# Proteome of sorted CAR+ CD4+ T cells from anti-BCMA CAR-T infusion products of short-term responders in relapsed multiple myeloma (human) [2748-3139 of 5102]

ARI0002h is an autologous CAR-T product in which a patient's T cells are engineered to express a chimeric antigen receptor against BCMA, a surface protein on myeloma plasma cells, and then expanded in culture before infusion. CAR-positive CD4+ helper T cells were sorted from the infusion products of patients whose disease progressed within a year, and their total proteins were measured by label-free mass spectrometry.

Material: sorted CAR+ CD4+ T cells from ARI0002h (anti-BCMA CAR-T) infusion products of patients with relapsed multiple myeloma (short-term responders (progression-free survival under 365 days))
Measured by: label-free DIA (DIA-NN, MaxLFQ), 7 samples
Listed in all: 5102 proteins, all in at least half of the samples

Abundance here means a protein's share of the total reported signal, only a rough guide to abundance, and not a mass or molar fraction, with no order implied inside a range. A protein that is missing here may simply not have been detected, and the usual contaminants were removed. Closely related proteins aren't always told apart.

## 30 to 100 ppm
Gene	Description
ABCB10	ATP-binding cassette sub-family B member 10, mitochondrial
AGAP2	Arf-GAP with GTPase, ANK repeat and PH domain-containing protein 2
APBB1IP	Amyloid beta A4 precursor protein-binding family B member 1-interacting protein
ASCC1	Activating signal cointegrator 1 complex subunit 1
BCL2	Apoptosis regulator Bcl-2
C1D	Nuclear nucleic acid-binding protein C1D
CBS	Cystathionine beta-synthase
COMMD3	COMM domain-containing protein 3
DCUN1D1	DCN1-like protein 1
ERLEC1	Endoplasmic reticulum lectin 1
FCF1	rRNA-processing protein FCF1 homolog
MMAA	Methylmalonic aciduria type A protein, mitochondrial
NAPG	Gamma-soluble NSF attachment protein
NOL10	Nucleolar protein 10
NR2C2	Nuclear receptor subfamily 2 group C member 2
OARD1	ADP-ribose glycohydrolase OARD1
PAIP1	Polyadenylate-binding protein-interacting protein 1
PITPNA	Phosphatidylinositol transfer protein alpha isoform
SURF1	Surfeit locus protein 1
TBCD	Tubulin-specific chaperone D
THOC2	THO complex subunit 2
TIMM13	Mitochondrial import inner membrane translocase subunit Tim13
TMEM9B	Transmembrane protein 9B
UGDH	UDP-glucose 6-dehydrogenase
VPS36	Vacuolar protein-sorting-associated protein 36
ZC3H18	Zinc finger CCCH domain-containing protein 18

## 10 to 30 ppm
Gene	Protein name
AAK1	AP2-associated protein kinase 1
AAR2	Protein AAR2 homolog
AATF	Protein AATF
ABHD12	Lysophosphatidylserine lipase ABHD12
ABR	Active breakpoint cluster region-related protein
ABT1	Activator of basal transcription 1
ACACA	Acetyl-CoA carboxylase 1
ACAD8	Isobutyryl-CoA dehydrogenase, mitochondrial
ACO1	Cytoplasmic aconitate hydratase
ACP5	Tartrate-resistant acid phosphatase type 5
ACSS1	Acetyl-coenzyme A synthetase 2-like, mitochondrial
ACTR8	Actin-related protein 8
ADI1	Acireductone dioxygenase
AFG2A	ATPase family gene 2 protein homolog A
ALAD	Delta-aminolevulinic acid dehydratase
ALDH7A1	Alpha-aminoadipic semialdehyde dehydrogenase
ALKBH5	RNA demethylase ALKBH5
AMDHD2	N-acetylglucosamine-6-phosphate deacetylase
ANTXR2	Anthrax toxin receptor 2
APOBEC3C	DNA dC->dU-editing enzyme APOBEC-3C
APOOL	MICOS complex subunit MIC27
ARFIP1	Arfaptin-1
ARHGAP9	Rho GTPase-activating protein 9
ARID2	AT-rich interactive domain-containing protein 2
ARL1	ADP-ribosylation factor-like protein 1
ARMCX3	Armadillo repeat-containing X-linked protein 3
ARMT1	Damage-control phosphatase ARMT1
ARSA	Arylsulfatase A
ARSB	Arylsulfatase B
ATAD1	Outer mitochondrial transmembrane helix translocase
ATP2B1	Plasma membrane calcium-transporting ATPase 1
AZGP1	Zinc-alpha-2-glycoprotein
BAG6	Large proline-rich protein BAG6
BAZ1A	Bromodomain adjacent to zinc finger domain protein 1A
BAZ2A	Bromodomain adjacent to zinc finger domain protein 2A
BCAP29	B-cell receptor-associated protein 29
BCKDHA	2-oxoisovalerate dehydrogenase subunit alpha, mitochondrial
BCL10	B-cell lymphoma/leukemia 10
BCL2L13	Bcl-2-like protein 13
BDH2	Dehydrogenase/reductase SDR family member 6
BTF3L4	Transcription factor BTF3 homolog 4
BUD31	Protein BUD31 homolog
C11orf98	Uncharacterized protein C11orf98
C2CD5	C2 domain-containing protein 5
CARD11	Caspase recruitment domain-containing protein 11
CCDC6	Coiled-coil domain-containing protein 6
CCS	Copper chaperone for superoxide dismutase
CD46	Membrane cofactor protein
CDC27	Cell division cycle protein 27 homolog
CDK7	Cyclin-dependent kinase 7
CDKAL1	Threonylcarbamoyladenosine tRNA methylthiotransferase
CENPB	Major centromere autoantigen B
CENPC	Centromere protein C
CENPH	Centromere protein H
CENPL	Centromere protein L
CEP55	Centrosomal protein of 55 kDa
CERS6	Ceramide synthase 6
CGGBP1	CGG triplet repeat-binding protein 1
CHCHD5	Coiled-coil-helix-coiled-coil-helix domain-containing protein 5
CHEK1	Serine/threonine-protein kinase Chk1
CHERP	Calcium homeostasis endoplasmic reticulum protein
CHLSN	Protein cholesin
CHP1	Calcineurin B homologous protein 1
CIAO2B	Cytosolic iron-sulfur assembly component 2B
CIP2A	Protein CIP2A
CMSS1	Protein CMSS1
CNNM3	Metal transporter CNNM3
CNOT2	CCR4-NOT transcription complex subunit 2
CNPY3	Protein canopy homolog 3
COA7	Cytochrome c oxidase assembly factor 7
COG2	Conserved oligomeric Golgi complex subunit 2
COMMD5	COMM domain-containing protein 5
COQ9	Ubiquinone biosynthesis protein COQ9, mitochondrial
CSNK1A1	Casein kinase I isoform alpha
CTDP1	RNA polymerase II subunit A C-terminal domain phosphatase
CUL5	Cullin-5
CWC22	Pre-mRNA-splicing factor CWC22 homolog
CYLD	Ubiquitin carboxyl-terminal hydrolase CYLD
DAXX	Death domain-associated protein 6
DDA1	DET1- and DDB1-associated protein 1
DDI2	Protein DDI1 homolog 2
DDX52	Probable ATP-dependent RNA helicase DDX52
DENND2D	DENN domain-containing protein 2D
DENND4A	C-myc promoter-binding protein
DGLUCY	D-glutamate cyclase, mitochondrial
DHODH	Dihydroorotate dehydrogenase (quinone), mitochondrial
DHRS7B	Dehydrogenase/reductase SDR family member 7B
DHX16	Pre-mRNA-splicing factor ATP-dependent RNA helicase DHX16
DMAC2	Distal membrane-arm assembly complex protein 2
DNAJB14	DnaJ homolog subfamily B member 14
DNAJC2	DnaJ homolog subfamily C member 2
DNAJC5	DnaJ homolog subfamily C member 5
DOCK11	Dedicator of cytokinesis protein 11
DPF2	Zinc finger protein ubi-d4
DSP	Desmoplakin
EIF1	Eukaryotic translation initiation factor 1
EIF2B2	Translation initiation factor eIF2B subunit beta
EIF2B3	Translation initiation factor eIF2B subunit gamma
EIF2B4	Translation initiation factor eIF2B subunit delta
EIF2D	Eukaryotic translation initiation factor 2D
ELF1	ETS-related transcription factor Elf-1
ELOC	Elongin-C
ELOVL1	Very long chain fatty acid elongase 1
ENOPH1	Enolase-phosphatase E1
ENPP4	Bis(5'-adenosyl)-triphosphatase ENPP4
EPS15	Epidermal growth factor receptor substrate 15
ERBIN	Erbin
ERI1	3'-5' exoribonuclease 1
EXOC5	Exocyst complex component 5
EXOC8	Exocyst complex component 8
EXOSC5	Exosome complex component RRP46
EXOSC8	Exosome complex component RRP43
EXOSC9	Exosome complex component RRP45
FASTKD5	FAST kinase domain-containing protein 5, mitochondrial
FBXO22	F-box only protein 22
FGFR1OP2	FGFR1 oncogene partner 2
FNTA	Protein farnesyltransferase/geranylgeranyltransferase type-1 subunit alpha
FOXK1	Forkhead box protein K1
FRG1	Protein FRG1
GABARAPL2	Gamma-aminobutyric acid receptor-associated protein-like 2
GATB	Glutamyl-tRNA(Gln) amidotransferase subunit B, mitochondrial
GBF1	Golgi-specific brefeldin A-resistance guanine nucleotide exchange factor 1
GET4	Golgi to ER traffic protein 4 homolog
GNPAT	Dihydroxyacetone phosphate acyltransferase
GOLPH3L	Golgi phosphoprotein 3-like
GPD1L	Glycerol-3-phosphate dehydrogenase 1-like protein
GRWD1	Glutamate-rich WD repeat-containing protein 1
GTF3C4	General transcription factor 3C polypeptide 4
GTF3C5	General transcription factor 3C polypeptide 5
GTPBP1	GTP-binding protein 1
GUSB	Beta-glucuronidase
GYS1	Glycogen [starch] synthase, muscle
HACD2	Very-long-chain (3R)-3-hydroxyacyl-CoA dehydratase 2
HERPUD1	Homocysteine-responsive endoplasmic reticulum-resident ubiquitin-like domain member 1 protein
HPCAL1	Hippocalcin-like protein 1
HPF1	Histone PARylation factor 1
HSD17B7	3-keto-steroid reductase/17-beta-hydroxysteroid dehydrogenase 7
HSD17B8	(3R)-3-hydroxyacyl-CoA dehydrogenase
HSDL1	Inactive hydroxysteroid dehydrogenase-like protein 1
HSPA13	Heat shock 70 kDa protein 13
HTRA2	Serine protease HTRA2, mitochondrial
ICAM1	Intercellular adhesion molecule 1
IDE	Insulin-degrading enzyme
IGBP1	Immunoglobulin-binding protein 1
IKZF3	Zinc finger protein Aiolos
IMPDH1	Inosine-5'-monophosphate dehydrogenase 1
INF2	Inverted formin-2
INPPL1	Phosphatidylinositol 3,4,5-trisphosphate 5-phosphatase 2
INTS2	Integrator complex subunit 2
INTS4	Integrator complex subunit 4
ISY1	Pre-mRNA-splicing factor ISY1 homolog
ITGAM	Integrin alpha-M
ITPRIP	Inositol 1,4,5-trisphosphate receptor-interacting protein
JUND	Transcription factor JunD
KAT7	Histone acetyltransferase KAT7
KGD4	Alpha-ketoglutarate dehydrogenase component 4
KIF11	Kinesin-like protein KIF11
KIF2C	Kinesin-like protein KIF2C
KLC2	Kinesin light chain 2
KLF13	Krueppel-like factor 13
KMT2A	Histone-lysine N-methyltransferase 2A
LAMTOR2	Ragulator complex protein LAMTOR2
LANCL2	LanC-like protein 2
LARP1	La-related protein 1
LCLAT1	Lysocardiolipin acyltransferase 1
LIG1	DNA ligase 1
LIG3	DNA ligase 3
LSM1	U6 snRNA-associated Sm-like protein LSm1
LYAR	Cell growth-regulating nucleolar protein
MAN2C1	Alpha-mannosidase 2C1
MBP	Myelin basic protein
MED22	Mediator of RNA polymerase II transcription subunit 22
MEMO1	Protein MEMO1
METAP1	Methionine aminopeptidase 1
MFAP1	Microfibrillar-associated protein 1
MIER1	Mesoderm induction early response protein 1
MOV10	Helicase MOV-10
MRM3	rRNA methyltransferase 3, mitochondrial
MRPL10	Large ribosomal subunit protein uL10m
MRPL2	Large ribosomal subunit protein uL2m
MRPL20	Large ribosomal subunit protein bL20m
MRPL21	Large ribosomal subunit protein bL21m
MRPL3	Large ribosomal subunit protein uL3m
MRPL46	Large ribosomal subunit protein mL46
MRPS12	Small ribosomal subunit protein uS12m
MRPS33	Small ribosomal subunit protein mS33
MSRA	Mitochondrial peptide methionine sulfoxide reductase
NACC1	Nucleus accumbens-associated protein 1
NADSYN1	Glutamine-dependent NAD(+) synthetase
NBAS	NBAS subunit of NRZ tethering complex
NCAPG2	Condensin-2 complex subunit G2
NCK1	SH2/SH3 adapter protein NCK1
NCOR1	Nuclear receptor corepressor 1
NDRG2	Protein NDRG2
NDUFAF2	NADH dehydrogenase [ubiquinone] 1 alpha subcomplex assembly factor 2
NDUFS5	NADH dehydrogenase [ubiquinone] iron-sulfur protein 5
NEK7	Serine/threonine-protein kinase Nek7
NFATC2	Nuclear factor of activated T-cells, cytoplasmic 2
NGDN	Neuroguidin
NLE1	Notchless protein homolog 1
NMD3	60S ribosomal export protein NMD3
NME3	Nucleoside diphosphate kinase 3
NOC4L	Nucleolar complex protein 4 homolog
NOL7	U3 small nucleolar RNA-associated protein NOL7
NOP10	H/ACA ribonucleoprotein complex subunit 3
NQO2	Ribosyldihydronicotinamide dehydrogenase [quinone]
NT5DC2	5'-nucleotidase domain-containing protein 2
NUDT16	U8 snoRNA-decapping enzyme
NUDT16L1	Tudor-interacting repair regulator protein
NUSAP1	Nucleolar and spindle-associated protein 1
OASL	2'-5'-oligoadenylate synthase-like protein
OSBPL3	Oxysterol-binding protein-related protein 3
OTULINL	Inactive ubiquitin thioesterase OTULINL
OVCA2	Esterase OVCA2
P3H1	Prolyl 3-hydroxylase 1
PAPOLA	Poly(A) polymerase alpha
PAXX	Protein PAXX
PBK	Lymphokine-activated killer T-cell-originated protein kinase
PCCB	Propionyl-CoA carboxylase beta chain, mitochondrial
PDPR	Pyruvate dehydrogenase phosphatase regulatory subunit, mitochondrial
PECR	Peroxisomal trans-2-enoyl-CoA reductase
PELO	Protein pelota homolog
PFDN1	Prefoldin subunit 1
PGGT1B	Geranylgeranyl transferase type-1 subunit beta
PGM3	Phosphoacetylglucosamine mutase
PHF8	Histone lysine demethylase PHF8
PHIP	PH-interacting protein
PHKB	Phosphorylase b kinase regulatory subunit beta
PHRF1	PHD and RING finger domain-containing protein 1
PLBD2	Putative phospholipase B-like 2
PLIN3	Perilipin-3
PNKP	Bifunctional polynucleotide phosphatase/kinase
PNPO	Pyridoxine-5'-phosphate oxidase
POGLUT3	Protein O-glucosyltransferase 3
POLD3	DNA polymerase delta subunit 3
PPAN	Suppressor of SWI4 1 homolog
PPAT	Amidophosphoribosyltransferase
PPM1A	Protein phosphatase 1A
PPP1R8	Nuclear inhibitor of protein phosphatase 1
PPP1R9B	Neurabin-2
PPP2R5C	Serine/threonine-protein phosphatase 2A 56 kDa regulatory subunit gamma isoform
PQBP1	Polyglutamine-binding protein 1
PRKAA1	5'-AMP-activated protein kinase catalytic subunit alpha-1
PRKAR2A	cAMP-dependent protein kinase type II-alpha regulatory subunit
PRKCD	Protein kinase C delta type
PRPF38A	Pre-mRNA-splicing factor 38A
PRPSAP1	Phosphoribosyl pyrophosphate synthase-associated protein 1
PTK2B	Protein-tyrosine kinase 2-beta
PTPMT1	Phosphatidylglycerophosphatase and protein-tyrosine phosphatase 1
PTPN2	Tyrosine-protein phosphatase non-receptor type 2
PTRHD1	Putative peptidyl-tRNA hydrolase PTRHD1
PUM3	Pumilio homolog 3
QPCTL	Glutaminyl-peptide cyclotransferase-like protein
QRICH1	Transcriptional regulator QRICH1
RAB24	Ras-related protein Rab-24
RABGAP1	Rab GTPase-activating protein 1
RABGAP1L	Rab GTPase-activating protein 1-like
RABGGTA	Geranylgeranyl transferase type-2 subunit alpha
RACGAP1	Rac GTPase-activating protein 1
RAD17	Cell cycle checkpoint protein RAD17
RAD18	E3 ubiquitin-protein ligase RAD18
RAD51AP2	RAD51-associated protein 2
RASSF5	Ras association domain-containing protein 5
RB1	Retinoblastoma-associated protein
RBBP9	Serine hydrolase RBBP9
RBM27	RNA-binding protein 27
RBM28	RNA-binding protein 28
RCE1	CAAX prenyl protease 2
RCSD1	CapZ-interacting protein
RIF1	Telomere-associated protein RIF1
RMC1	Regulator of MON1-CCZ1 complex
RMI2	RecQ-mediated genome instability protein 2
RNASEH2C	Ribonuclease H2 subunit C
RNF170	E3 ubiquitin-protein ligase RNF170
RNMT	mRNA cap guanine-N(7) methyltransferase
RPL26L1	Ribosomal protein uL24-like
RTF2	Replication termination factor 2
SAFB2	Scaffold attachment factor B2
SAP30BP	SAP30-binding protein
SCYL1	N-terminal kinase-like protein
SDCBP	Syntenin-1
SDF2L1	Stromal cell-derived factor 2-like protein 1
SELENOF	Selenoprotein F
SELENOK	Selenoprotein K
SEMA4D	Semaphorin-4D
SENP3	Sentrin-specific protease 3
SERPINB8	Serpin B8
SETD3	Actin-histidine N-methyltransferase
SF3B5	Splicing factor 3B subunit 5
SGPL1	Sphingosine-1-phosphate lyase 1
SGPP1	Sphingosine-1-phosphate phosphatase 1
SH3KBP1	SH3 domain-containing kinase-binding protein 1
SHPRH	E3 ubiquitin-protein ligase SHPRH
SKIC3	Superkiller complex protein 3
SKIC8	Superkiller complex protein 8
SLC25A46	Mitochondrial outer membrane protein SLC25A46
SLC37A4	Glucose-6-phosphate exchanger SLC37A4
SLC44A2	Choline transporter-like protein 2
SLC4A1AP	Kanadaptin
SLC67A1	Solute carrier family 67 member A1
SMARCD1	SWI/SNF-related matrix-associated actin-dependent regulator of chromatin subfamily D member 1
SMC5	Structural maintenance of chromosomes protein 5
SMCHD1	Structural maintenance of chromosomes flexible hinge domain-containing protein 1
SMNDC1	Survival of motor neuron-related-splicing factor 30
SNAPIN	SNARE-associated protein Snapin
SNRPC	U1 small nuclear ribonucleoprotein C
SNX2	Sorting nexin-2
SNX20	Sorting nexin-20
SNX27	Sorting nexin-27
SORL1	Sortilin-related receptor
SP110	Sp110 nuclear body protein
SQLE	Squalene monooxygenase
SRPK1	SRSF protein kinase 1
SRSF11	Serine/arginine-rich splicing factor 11
SSU72	RNA polymerase II subunit A C-terminal domain phosphatase SSU72
STAT2	Signal transducer and activator of transcription 2
STAT5A	Signal transducer and activator of transcription 5A
STX12	Syntaxin-12
STX5	Syntaxin-5
STXBP1	Syntaxin-binding protein 1
SWAP70	Switch-associated protein 70
SYNJ2BP	Synaptojanin-2-binding protein
TAF15	TATA-binding protein-associated factor 2N
TANK	TRAF family member-associated NF-kappa-B activator
TBL1XR1	F-box-like/WD repeat-containing protein TBL1XR1
TCIRG1	V-type proton ATPase 116 kDa subunit a 3
TMA16	Translation machinery-associated protein 16
TOE1	Target of EGR1 protein 1
TOMM34	Mitochondrial import receptor subunit TOM34
TOMM40L	Mitochondrial import receptor subunit TOM40B
TOMM6	Mitochondrial import receptor subunit TOM6 homolog
TPX2	Targeting protein for Xklp2
TRAPPC1	Trafficking protein particle complex subunit 1
TRAPPC5	Trafficking protein particle complex subunit 5
TRAPPC6B	Trafficking protein particle complex subunit 6B
TRIM11	E3 ubiquitin-protein ligase TRIM11
TRIM26	Tripartite motif-containing protein 26
TRIM47	E3 ubiquitin-protein ligase TRIM47
TSNAX	Translin-associated protein X
UBAP2L	Ubiquitin-associated protein 2-like
UBASH3A	Ubiquitin-associated and SH3 domain-containing protein A
UBE2Q1	Ubiquitin-conjugating enzyme E2 Q1
UBE4A	Ubiquitin conjugation factor E4 A
UBR4	E3 ubiquitin-protein ligase UBR4
UCHL3	Ubiquitin carboxyl-terminal hydrolase isozyme L3
UFD1	Ubiquitin recognition factor in ER-associated degradation protein 1
URB2	Unhealthy ribosome biogenesis protein 2 homolog
USP24	Ubiquitin carboxyl-terminal hydrolase 24
USP8	Ubiquitin carboxyl-terminal hydrolase 8
VMA22	Vacuolar ATPase assembly protein VMA22
VPS45	Vacuolar protein sorting-associated protein 45
WARS2	Tryptophan--tRNA ligase, mitochondrial
WAS	Actin nucleation-promoting factor WAS
WDFY1	WD repeat and FYVE domain-containing protein 1
WDHD1	WD repeat and HMG-box DNA-binding protein 1
WDR33	pre-mRNA 3' end processing protein WDR33
WDR37	WD repeat-containing protein 37
WDR74	WD repeat-containing protein 74
WDR76	WD repeat-containing protein 76
YEATS4	YEATS domain-containing protein 4
YIPF5	Protein YIPF5
ZC3H11A	Zinc finger CCCH domain-containing protein 11A
ZC3HC1	Zinc finger C3HC-type protein 1
ZNF207	BUB3-interacting and GLEBS motif-containing protein ZNF207
ZNF512	Zinc finger protein 512
ZW10	Centromere/kinetochore protein zw10 homolog